## PE 14:0_22:6

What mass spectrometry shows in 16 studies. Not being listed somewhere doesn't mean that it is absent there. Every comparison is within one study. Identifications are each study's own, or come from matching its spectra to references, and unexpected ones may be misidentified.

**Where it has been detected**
• liver (Mus musculus): 4 studies
• basal ganglia (Mus musculus): 2 studies
• cerebellum (Mus musculus): 2 studies
• cerebral cortex (Mus musculus): 2 studies
• hippocampus (Mus musculus): 2 studies
• hypothalamus (Mus musculus): 2 studies
• medulla (Mus musculus): 2 studies
• midbrain (Mus musculus): 2 studies
• olfactory bulb (Mus musculus): 2 studies
• pons (Mus musculus): 2 studies
• thalamus (Mus musculus): 2 studies
• skeletal muscle (Danio rerio): 1 study
• MCF-7 cells (Homo sapiens): 1 study
• T-47D cells (Homo sapiens): 1 study
• A549 cells (Homo sapiens): 1 study
• Hep3B cells (Homo sapiens): 1 study
• dorsolateral prefrontal cortex (Homo sapiens): 1 study
• skeletal muscle (Mus musculus): 1 study
• retina (Mus musculus): 1 study
• heart (Mus musculus): 1 study
• liver tumor (Mus musculus): 1 study
• brain (Mus musculus): 1 study
• white adipose tissue (Myotis lucifugus): 1 study
• optic tectum (Xenopus laevis): 1 study

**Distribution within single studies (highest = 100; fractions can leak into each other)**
• Mus musculus: cerebral cortex 100, olfactory bulb 57, thalamus 52, basal ganglia 44, down to pons 23

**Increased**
• ethanol binge (5 g/kg, 9 h) vs saline, fat-1 mice on a high-fat diet — liver of female fat-1 transgenic mice fed a high-fat diet — 1.5× (n=7)
• giredestrant (1 nM, 7 days) vs DMSO — human MCF-7 breast cancer cells — 1.6× (n=4)

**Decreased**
• 16 weeks vs 3 weeks old — cerebellum of male and female C57BL/6NCrl mice — 2.4× (n=16)
• oleic acid (24 h) vs basal medium, in wild-type PNPLA3 cells — human Hep3B cells expressing wild-type PNPLA3 — 2.4× (n=12)
• palbociclib (200 nM, 7 days) vs DMSO — human MCF-7 breast cancer cells — 2.6× (n=4)
• giredestrant plus palbociclib (7 days) vs DMSO — human MCF-7 breast cancer cells — 2× (n=4)

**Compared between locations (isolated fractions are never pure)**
• cerebellum vs cerebral cortex, both 16 weeks old — Mus musculus — 2.1× lower (n=16)
• cerebellum vs cerebral cortex — brain regions of 92-week-old wild-type C57BL/6N mice — 3.7× lower (n=16)
• hippocampus vs cerebral cortex — brain regions of 92-week-old wild-type C57BL/6N mice — 2.5× lower (n=16)
• olfactory bulb vs cerebral cortex — brain regions of 92-week-old wild-type C57BL/6N mice — 1.8× lower (n=15)